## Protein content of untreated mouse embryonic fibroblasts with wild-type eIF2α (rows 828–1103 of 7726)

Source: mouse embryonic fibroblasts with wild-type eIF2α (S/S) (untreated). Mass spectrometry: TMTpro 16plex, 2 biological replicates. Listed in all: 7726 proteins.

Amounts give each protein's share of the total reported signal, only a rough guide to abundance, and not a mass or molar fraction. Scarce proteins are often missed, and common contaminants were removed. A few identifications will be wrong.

| gene | protein | share (%) |
| --- | --- | --- |
| Srp72 | Signal recognition particle subunit SRP72 | 0.029 |
| Slk | STE20-like serine/threonine-protein kinase | 0.029 |
| Csrp2 | Cysteine and glycine-rich protein 2 | 0.029 |
| Dctn2 | Dynactin subunit 2 | 0.029 |
| Nup107 | Nuclear pore complex protein Nup107 | 0.029 |
| Farsb | Phenylalanine--tRNA ligase beta subunit | 0.029 |
| Pnp | Purine nucleoside phosphorylase | 0.029 |
| Gdi1 | Rab GDP dissociation inhibitor alpha | 0.029 |
| P4ha2 | Prolyl 4-hydroxylase subunit alpha-2 | 0.029 |
| Fbln2 | Fibulin-2 | 0.029 |
| Ipo4 | Importin-4 | 0.029 |
| Vat1 | Synaptic vesicle membrane protein VAT-1 homolog | 0.029 |
| Rac1/Rac3 | Ras-related C3 botulinum toxin substrate 1 | 0.029 |
| Rcn2 | Reticulocalbin-2 | 0.029 |
| Prmt5 | Protein arginine N-methyltransferase 5 | 0.029 |
| Pdhb | Pyruvate dehydrogenase E1 component subunit beta, mitochondrial | 0.029 |
| Obsl1 | Obscurin-like protein 1 | 0.029 |
| Cul7 | Cullin-7 | 0.029 |
| Scpep1 | Retinoid-inducible serine carboxypeptidase | 0.029 |
| Clint1 | Clathrin interactor 1 | 0.028 |
| Xpnpep1 | Xaa-Pro aminopeptidase 1 | 0.028 |
| Ly75 | Lymphocyte antigen 75 | 0.028 |
| Gnb1 | Guanine nucleotide-binding protein G(I)/G(S)/G(T) subunit beta-1 | 0.028 |
| Actr1b | Beta-centractin | 0.028 |
| Ccdc47 | PAT complex subunit CCDC47 | 0.028 |
| Farp1 | FERM, ARHGEF and pleckstrin domain-containing protein 1 | 0.028 |
| Scfd1 | Sec1 family domain-containing protein 1 | 0.028 |
| Sh3kbp1 | SH3 domain-containing kinase-binding protein 1 | 0.028 |
| Psma6 | Proteasome subunit alpha type-6 | 0.028 |
| Hsd17b10 | 3-hydroxyacyl-CoA dehydrogenase type-2 | 0.028 |
| Cep170 | Centrosomal protein of 170 kDa | 0.028 |
| Rpl21 | Large ribosomal subunit protein eL21 | 0.028 |
| Wapl | Wings apart-like protein homolog | 0.028 |
| Eif3g | Eukaryotic translation initiation factor 3 subunit G | 0.028 |
| Dnm1l | Dynamin-1-like protein | 0.028 |
| Ccdc88a | Girdin | 0.028 |
| Ppp2ca | Serine/threonine-protein phosphatase 2A catalytic subunit alpha isoform | 0.028 |
| Arhgef2 | Rho guanine nucleotide exchange factor 2 | 0.028 |
| Glrx3 | Glutaredoxin-3 | 0.028 |
| Rpl19 | Large ribosomal subunit protein eL19 | 0.028 |
| Anp32a | Acidic leucine-rich nuclear phosphoprotein 32 family member A | 0.028 |
| Cttn | Src substrate cortactin | 0.028 |
| Prkcsh | Glucosidase 2 subunit beta | 0.028 |
| Ap3b1 | AP-3 complex subunit beta-1 | 0.028 |
| Ap3d1 | AP-3 complex subunit delta-1 | 0.028 |
| Pitpnb | Phosphatidylinositol transfer protein beta isoform | 0.028 |
| Lrrfip1 | Leucine-rich repeat flightless-interacting protein 1 | 0.028 |
| Ahnak2 | AHNAK nucleoprotein 2 | 0.028 |
| Stk24 | Serine/threonine-protein kinase 24 | 0.028 |
| Kpna6 | Importin subunit alpha-7 | 0.028 |
| Elob | Elongin-B | 0.027 |
| Dis3 | Exosome complex exonuclease RRP44 | 0.027 |
| Ppp2r5d | Serine/threonine-protein phosphatase 2A 56 kDa regulatory subunit | 0.027 |
| Skic3 | Superkiller complex protein 3 | 0.027 |
| Pfkm | ATP-dependent 6-phosphofructokinase, muscle type | 0.027 |
| Fkbp10 | Peptidyl-prolyl cis-trans isomerase FKBP10 | 0.027 |
| Anapc1 | Anaphase-promoting complex subunit 1 | 0.027 |
| Lbr | Delta(14)-sterol reductase LBR | 0.027 |
| Gapvd1 | GTPase-activating protein and VPS9 domain-containing protein 1 | 0.027 |
| Zfr | Zinc finger RNA-binding protein | 0.027 |
| Tbcd | Tubulin-specific chaperone D | 0.027 |
| Msh6 | DNA mismatch repair protein Msh6 | 0.027 |
| Nup214 | Nuclear pore complex protein Nup214 | 0.027 |
| Kif20b | Kinesin-like protein KIF20B | 0.027 |
| Ctsb | Cathepsin B | 0.027 |
| Slfn9 | Schlafen family member 9 | 0.027 |
| Cbr3 | Carbonyl reductase [NADPH] 3 | 0.027 |
| Banf1 | Barrier-to-autointegration factor | 0.027 |
| Hip1 | Huntingtin-interacting protein 1 | 0.027 |
| Zc3h15 | Zinc finger CCCH domain-containing protein 15 | 0.027 |
| Mvp | Major vault protein | 0.027 |
| Dhfr | Dihydrofolate reductase | 0.027 |
| Crybg1 | Crystallin beta-gamma domain containing 1 | 0.027 |
| Tomm34 | Mitochondrial import receptor subunit TOM34 | 0.027 |
| Igf2r | Cation-independent mannose-6-phosphate receptor | 0.027 |
| Actl6a | Actin-like protein 6A | 0.027 |
| Cbx5 | Chromobox protein homolog 5 | 0.027 |
| Tm9sf3 | Transmembrane 9 superfamily member 3 | 0.027 |
| Usp15 | Ubiquitin carboxyl-terminal hydrolase 15 | 0.027 |
| Acot7 | Cytosolic acyl coenzyme A thioester hydrolase | 0.027 |
| Ap1b1 | AP-1 complex subunit beta-1 | 0.027 |
| Idh1 | Isocitrate dehydrogenase [NADP] cytoplasmic | 0.027 |
| Tes | Testin | 0.027 |
| Nudt21 | Cleavage and polyadenylation specificity factor subunit 5 | 0.027 |
| Sec13 | Protein SEC13 homolog | 0.027 |
| Elp1 | Elongator complex protein 1 | 0.027 |
| Tsn | Translin | 0.027 |
| Rpl27 | Large ribosomal subunit protein eL27 | 0.027 |
| Dpysl3 | Dihydropyrimidinase-related protein 3 | 0.027 |
| Diaph1 | Protein diaphanous homolog 1 | 0.027 |
| Dhx30 | ATP-dependent RNA helicase DHX30 | 0.027 |
| Impa1 | Inositol monophosphatase 1 | 0.027 |
| Xrcc5 | X-ray repair cross-complementing protein 5 | 0.026 |
| Cul3 | Cullin-3 | 0.026 |
| Atp13a1 | Endoplasmic reticulum transmembrane helix translocase | 0.026 |
| Lta4h | Leukotriene A-4 hydrolase | 0.026 |
| Sec23a | Protein transport protein Sec23A | 0.026 |
| Golga3 | Golgin subfamily A member 3 | 0.026 |
| Ube2n | Ubiquitin-conjugating enzyme E2 N | 0.026 |
| Supt5h | Transcription elongation factor SPT5 | 0.026 |
| Hprt1 | Hypoxanthine-guanine phosphoribosyltransferase | 0.026 |
| Sec24d | SEC24 homolog D, COPII coat complex component | 0.026 |
| Sf1 | Splicing factor 1 | 0.026 |
| Psma2 | Proteasome subunit alpha type-2 | 0.026 |
| Rpl18a | Large ribosomal subunit protein eL20 | 0.026 |
| Grpel1 | GrpE protein homolog 1, mitochondrial | 0.026 |
| Hnrnpdl | Heterogeneous nuclear ribonucleoprotein D-like | 0.026 |
| Eif1 | Eukaryotic translation initiation factor 1 | 0.026 |
| Rps6ka3 | Ribosomal protein S6 kinase alpha-3 | 0.026 |
| Alyref | THO complex subunit 4 | 0.026 |
| Anapc2 | Anaphase-promoting complex subunit 2 | 0.026 |
| Rcc1 | Regulator of chromosome condensation | 0.026 |
| Mat2a | S-adenosylmethionine synthase isoform type-2 | 0.026 |
| Cav1 | Caveolin-1 | 0.026 |
| Sarnp | SAP domain-containing ribonucleoprotein | 0.026 |
| Srrm2 | Serine/arginine repetitive matrix protein 2 | 0.026 |
| Hells | Lymphocyte-specific helicase | 0.026 |
| Atp6v1c1 | V-type proton ATPase subunit C 1 | 0.026 |
| Elavl1 | ELAV-like protein 1 | 0.026 |
| Ankfy1 | Rabankyrin-5 | 0.026 |
| Rbm14 | RNA-binding protein 14 | 0.026 |
| Cherp | Calcium homeostasis endoplasmic reticulum protein | 0.026 |
| Tsr1 | Pre-rRNA-processing protein TSR1 homolog | 0.026 |
| Nup153 | Nuclear pore complex protein Nup153 | 0.026 |
| Wdr36 | WD repeat domain 36 | 0.026 |
| Ube2v2 | Ubiquitin-conjugating enzyme E2 variant 2 | 0.026 |
| Pola1 | DNA polymerase alpha catalytic subunit | 0.026 |
| Suclg2 | Succinate--CoA ligase [GDP-forming] subunit beta, mitochondrial | 0.026 |
| Sucla2 | Succinate--CoA ligase [ADP-forming] subunit beta, mitochondrial | 0.026 |
| Hmgb2 | High mobility group protein B2 | 0.026 |
| Bicd2 | Protein bicaudal D homolog 2 | 0.026 |
| Rpl12 | Large ribosomal subunit protein uL11 | 0.026 |
| Nxf1 | Nuclear RNA export factor 1 | 0.026 |
| Trmt2a | tRNA (uracil-5-)-methyltransferase homolog A | 0.026 |
| Actr2 | Actin-related protein 2 | 0.026 |
| Dnajc2 | DnaJ homolog subfamily C member 2 | 0.026 |
| Fen1 | Flap endonuclease 1 | 0.026 |
| Lmnb2 | Lamin-B2 | 0.025 |
| Topbp1 | DNA topoisomerase 2-binding protein 1 | 0.025 |
| Tbl3 | Transducin beta-like protein 3 | 0.025 |
| Mta2 | Metastasis-associated protein MTA2 | 0.025 |
| Xrcc6 | X-ray repair cross-complementing protein 6 | 0.025 |
| Srprb | Signal recognition particle receptor subunit beta | 0.025 |
| Eif1ax | Eukaryotic translation initiation factor 1A, X-chromosomal | 0.025 |
| Cyp51a1 | Lanosterol 14-alpha demethylase | 0.025 |
| Rrm2 | Ribonucleoside-diphosphate reductase subunit M2 | 0.025 |
| Cand2 | Cullin-associated NEDD8-dissociated protein 2 | 0.025 |
| Ctnnb1 | Catenin beta-1 | 0.025 |
| Rpl37a | Large ribosomal subunit protein eL43 | 0.025 |
| Ap2a1 | AP-2 complex subunit alpha-1 | 0.025 |
| Thrap3 | Thyroid hormone receptor-associated protein 3 | 0.025 |
| Atp6v1b2 | V-type proton ATPase subunit B, brain isoform | 0.025 |
| Ptpn11 | Tyrosine-protein phosphatase non-receptor type 11 | 0.025 |
| Eif4h | Eukaryotic translation initiation factor 4H | 0.025 |
| Snx1 | Sorting nexin-1 | 0.025 |
| Plod3 | Multifunctional procollagen lysine hydroxylase and glycosyltransferase LH3 | 0.025 |
| Dld | Dihydrolipoyl dehydrogenase, mitochondrial | 0.025 |
| Slc25a13 | Electrogenic aspartate/glutamate antiporter SLC25A13, mitochondrial | 0.025 |
| Crnkl1 | Crooked neck-like protein 1 | 0.025 |
| Snrpb/Snrpn | Small nuclear ribonucleoprotein-associated protein B | 0.025 |
| Cit | Citron Rho-interacting kinase | 0.025 |
| Ppm1g | Protein phosphatase 1G | 0.025 |
| Tmsb10 | Thymosin beta-10 | 0.025 |
| Cdk11b | Cyclin-dependent kinase 11B | 0.025 |
| Mia3 | Transport and Golgi organization protein 1 homolog | 0.025 |
| Sod1 | Superoxide dismutase [Cu-Zn] | 0.025 |
| Eif6 | Eukaryotic translation initiation factor 6 | 0.025 |
| Gmds | GDP-mannose 4,6 dehydratase | 0.025 |
| Bcat1 | Branched-chain-amino-acid aminotransferase, cytosolic | 0.025 |
| Alpl | Alkaline phosphatase, tissue-nonspecific isozyme | 0.025 |
| Ppp1r12a | Protein phosphatase 1 regulatory subunit 12A | 0.025 |
| Rfc2 | Replication factor C subunit 2 | 0.025 |
| Gnai2 | Guanine nucleotide-binding protein G(i) subunit alpha-2 | 0.025 |
| Cspg4 | Chondroitin sulfate proteoglycan 4 | 0.025 |
| Atp5pf | ATP synthase peripheral stalk subunit F6, mitochondrial | 0.025 |
| Rnf40 | E3 ubiquitin-protein ligase BRE1B | 0.025 |
| Znf638 | Zinc finger protein 638 | 0.025 |
| Cep55 | Centrosomal protein of 55 kDa | 0.025 |
| Uqcrc2 | Cytochrome b-c1 complex subunit 2, mitochondrial | 0.025 |
| Tnpo2 | Transportin-2 | 0.025 |
| Dkc1 | H/ACA ribonucleoprotein complex subunit DKC1 | 0.025 |
| Arid1a | AT-rich interactive domain-containing protein 1A | 0.025 |
| Filip1l | Filamin A interacting protein 1-like | 0.025 |
| Snx5 | Sorting nexin-5 | 0.025 |
| Camk2d | Calcium/calmodulin-dependent protein kinase type II subunit delta | 0.025 |
| Pin1 | Peptidyl-prolyl cis-trans isomerase NIMA-interacting 1 | 0.025 |
| Srpra | Signal recognition particle receptor subunit alpha | 0.025 |
| Nop2 | 28S rRNA (cytosine-C(5))-methyltransferase | 0.025 |
| Nolc1 | Nucleolar and coiled-body phosphoprotein 1 | 0.025 |
| Rae1 | mRNA export factor | 0.025 |
| Htatsf1 | 17S U2 SnRNP complex component HTATSF1 | 0.024 |
| Capn1 | Calpain-1 catalytic subunit | 0.024 |
| Ylpm1 | YLP motif-containing protein 1 | 0.024 |
| Opa1 | Dynamin-like GTPase OPA1, mitochondrial | 0.024 |
| Tuba1a/Tuba3a | Tubulin alpha-1A chain | 0.024 |
| Xpo7 | Exportin-7 | 0.024 |
| Dbn1 | Drebrin | 0.024 |
| Smu1 | WD40 repeat-containing protein SMU1 | 0.024 |
| Prpf4 | U4/U6 small nuclear ribonucleoprotein Prp4 | 0.024 |
| Slc25a24 | Mitochondrial adenyl nucleotide antiporter SLC25A24 | 0.024 |
| Pcnt | Pericentrin | 0.024 |
| Acot9/Acot10 | Acyl-coenzyme A thioesterase 9, mitochondrial | 0.024 |
| Utp18 | U3 small nucleolar RNA-associated protein 18 homolog | 0.024 |
| Cops6 | COP9 signalosome complex subunit 6 | 0.024 |
| Cd109 | CD109 antigen | 0.024 |
| Cast | Calpastatin | 0.024 |
| Cndp2 | Cytosolic non-specific dipeptidase | 0.024 |
| Clasp1 | CLIP-associating protein 1 | 0.024 |
| Gtf3c1 | General transcription factor 3C polypeptide 1 | 0.024 |
| RTRAF | RNA transcription, translation and transport factor protein | 0.024 |
| Tsg101 | Tumor susceptibility gene 101 protein | 0.024 |
| Sdhb | Succinate dehydrogenase [ubiquinone] iron-sulfur subunit, mitochondrial | 0.024 |
| Lyar | Cell growth-regulating nucleolar protein | 0.024 |
| Wars1 | Tryptophan--tRNA ligase, cytoplasmic | 0.024 |
| Snrnp70 | U1 small nuclear ribonucleoprotein 70 kDa | 0.024 |
| Sun2 | SUN domain-containing protein 2 | 0.024 |
| Uhrf1 | E3 ubiquitin-protein ligase UHRF1 | 0.024 |
| Trmt1 | tRNA (guanine(26)-N(2))-dimethyltransferase | 0.024 |
| Colgalt1 | Procollagen galactosyltransferase 1 | 0.024 |
| Cul5 | Cullin-5 | 0.024 |
| Pycr2 | Pyrroline-5-carboxylate reductase 2 | 0.024 |
| Ddx6 | Probable ATP-dependent RNA helicase DDX6 | 0.024 |
| Wdr43 | WD repeat-containing protein 43 | 0.024 |
| Hdac1 | Histone deacetylase 1 | 0.024 |
| Luc7l | Putative RNA-binding protein Luc7-like 1 | 0.024 |
| Mogs | Mannosyl-oligosaccharide glucosidase | 0.024 |
| Eif3h | Eukaryotic translation initiation factor 3 subunit H | 0.024 |
| Smtn | Smoothelin | 0.024 |
| Plod1 | Procollagen-lysine,2-oxoglutarate 5-dioxygenase 1 | 0.024 |
| Fstl1 | Follistatin-related protein 1 | 0.024 |
| Uqcrc1 | Cytochrome b-c1 complex subunit 1, mitochondrial | 0.024 |
| Cul2 | Cullin-2 | 0.024 |
| Hook3 | Protein Hook homolog 3 | 0.024 |
| Ppp6r3 | Serine/threonine-protein phosphatase 6 regulatory subunit 3 | 0.024 |
| Svil | Supervillin | 0.024 |
| Vps4b | Vacuolar protein sorting-associated protein 4B | 0.024 |
| Arhgef7 | Rho guanine nucleotide exchange factor | 0.024 |
| Ppwd1 | Peptidylprolyl isomerase domain and WD repeat-containing protein 1 | 0.024 |
| Fhl2 | Four and a half LIM domains protein 2 | 0.024 |
| Epb41l3 | 130kDa Protein 4.1B MEF cell isoform | 0.023 |
| Hnrnpa0 | Heterogeneous nuclear ribonucleoprotein A0 | 0.023 |
| Nfkb1 | Nuclear factor NF-kappa-B p105 subunit | 0.023 |
| Pes1 | Pescadillo homolog | 0.023 |
| Snrpa1 | U2 small nuclear ribonucleoprotein A' | 0.023 |
| Sh3bgrl | Adapter Sh3bgrl | 0.023 |
| Wbp11 | WW domain-binding protein 11 | 0.023 |
| Srsf6 | Serine/arginine-rich splicing factor 6 | 0.023 |
| Cdh2 | Cadherin-2 | 0.023 |
| Prdx3 | Thioredoxin-dependent peroxide reductase, mitochondrial | 0.023 |
| Snx12 | Sorting nexin-12 | 0.023 |
| Kdm1a | Lysine-specific histone demethylase 1A | 0.023 |
| Srsf3 | Serine/arginine-rich splicing factor 3 | 0.023 |
| Wdr3 | WD repeat-containing protein 3 | 0.023 |
| Trip12 | E3 ubiquitin-protein ligase TRIP12 | 0.023 |
| Ubap2 | Ubiquitin-associated protein 2 | 0.023 |
| Fhl1 | Four and a half LIM domains protein 1 | 0.023 |
| Psma3 | Proteasome subunit alpha type-3 | 0.023 |
| Prps1 | Ribose-phosphate pyrophosphokinase 1 | 0.023 |
| Nme1 | Nucleoside diphosphate kinase A | 0.023 |
| Luzp1 | Leucine zipper protein 1 | 0.023 |
| Apmap | Adipocyte plasma membrane-associated protein | 0.023 |
| Ppp4r3a | Serine/threonine-protein phosphatase 4 regulatory subunit 3A | 0.023 |
| Dnajc9 | DnaJ homolog subfamily C member 9 | 0.023 |
| Cdv3 | Protein CDV3 | 0.023 |
| Wdhd1 | WD repeat and HMG-box DNA-binding protein 1 | 0.023 |
| Psmb2 | Proteasome subunit beta type-2 | 0.023 |
| Dnajc10 | DnaJ homolog subfamily C member 10 | 0.023 |
| Rock1 | Rho-associated protein kinase 1 | 0.023 |
| Cstf3 | Cleavage stimulation factor subunit 3 | 0.023 |
| Myef2 | Myelin expression factor 2 | 0.023 |
| H1f3 | H15 domain-containing protein | 0.023 |
| Arpc3 | Actin-related protein 2/3 complex subunit 3 | 0.023 |
| Nln | Neurolysin, mitochondrial | 0.023 |
| Clpx | ATP-dependent clpX-like chaperone, mitochondrial | 0.023 |
| Casp3 | Caspase-3 | 0.023 |
| Capza1 | F-actin-capping protein subunit alpha-1 | 0.023 |